Pfkfb2 (6-phosphofructo-2-kinase/fructose-2,6-bisphosphatase 2) in Rattus norvegicus [Q9JJH5]

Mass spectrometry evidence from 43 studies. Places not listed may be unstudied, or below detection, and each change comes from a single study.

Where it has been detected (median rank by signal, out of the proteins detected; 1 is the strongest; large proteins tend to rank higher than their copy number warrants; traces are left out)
• INS-1E cells — no. 330 of 6300 (2 studies, 210 to 450)
• INS-1 832/13 cells — no. 810 of 3200 (1 study)
• prostate — no. 1200 of 3900 (1 study)
• INS-1 cells — no. 1600 of 5000 (1 study)
• neurointermediate lobe of pituitary — no. 2200 of 7400 (2 studies, 2000 to 2300)
• lateral septum — no. 1700 of 3800 (1 study)
• testis — no. 1500 of 2900 (3 studies, 1500 to 1700)
• frontal cortex — no. 2200 of 5800 (2 studies, 2000 to 2400)
• spermatocytes — no. 2000 of 4300 (1 study)
• skeletal muscle — no. 1800 of 3400 (1 study)
• lung — no. 2700 of 7600 (2 studies, 1900 to 3400)
• Sertoli cells — no. 2100 of 4400 (1 study)
• hippocampus — no. 2400 of 5600 (5 studies, 1700 to 3400)
• heart left ventricle — no. 1900 of 3400 (1 study)
• medial prefrontal cortex — no. 2400 of 4500 (1 study)
• spinal cord — no. 2900 of 6200 (3 studies, 2900 to 3500)
• heart — no. 2800 of 5500 (4 studies, 2400 to 3100)
• kidney — no. 3200 of 7300 (3 studies, 1500 to 3500)
• spermatids — no. 2500 of 4200 (1 study)
• PC12 cells — no. 2400 of 3600 (1 study)
• cerebellar white matter — no. 2800 of 4900 (1 study)
• cortical neurons — no. 2700 of 4700 (1 study)
• left ventricle — no. 3000 of 5400 (1 study)
• medial amygdala — no. 2800 of 4500 (1 study)
• cerebellum molecular layer — no. 3100 of 5100 (1 study)
• brain — no. 2800 of 3900 (3 studies, 1900 to 4000)
• right ventricle — no. 3400 of 5300 (1 study)
• submandibular gland — no. 3200 of 4700 (1 study)
• trigeminal ganglion — no. 3400 of 4800 (1 study)
• kidney tubules — no. 3800 of 5900 (1 study)
• cultured neuronal cells — no. 4200 of 6300 (1 study)

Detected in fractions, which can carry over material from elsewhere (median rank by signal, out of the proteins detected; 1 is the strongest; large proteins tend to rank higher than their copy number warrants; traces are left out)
• INS-1E cells, cytoplasm — no. 140 of 6800 (1 study)
• kidney, mitochondria — no. 220 of 810 (1 study)
• frontal cortex, synaptosomes — no. 1900 of 6700 (1 study)
• INS-1E cells, membranes — no. 2600 of 9300 (1 study)

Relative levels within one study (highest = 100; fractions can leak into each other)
• left ventricle 100, right ventricle 82, right atrium 19, left atrium 14
• testis 100, skeletal muscle 82, kidney 30, lung 29
• fractions of INS-1E cells: cytoplasm 100, whole 25, membranes 3, nucleus 2

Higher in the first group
• lung tissue of rats | 24 h after oleic acid vs before treatment | 1.7x (n=3)

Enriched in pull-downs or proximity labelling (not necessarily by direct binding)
• GST-14-3-3 epsilon pull-downs from cortical neuron lysate of embryonic rats | wild-type 14-3-3 pull-down vs K49E mutant 14-3-3 pull-down, both with vehicle | quantified only in WT vehicle (n=3)

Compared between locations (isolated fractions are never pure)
• Rattus norvegicus INS-1E cells | cytoplasm vs total lysate | 3.1x higher (n=3)
• Rattus norvegicus INS-1E cells | membrane fraction vs total lysate | 10x lower (n=3)
• Rattus norvegicus INS-1E cells | nucleus vs total lysate | 15x lower (n=3)
• heart tissue of rats | left atrium vs left ventricle | 7.3x lower (n=3)
• heart tissue of rats | right atrium vs right ventricle | 4.4x lower (n=3)
• Rattus norvegicus | leg muscle vs kidney | 2.9x higher (n=4)
• Rattus norvegicus | testis vs kidney | 3.5x higher (n=4)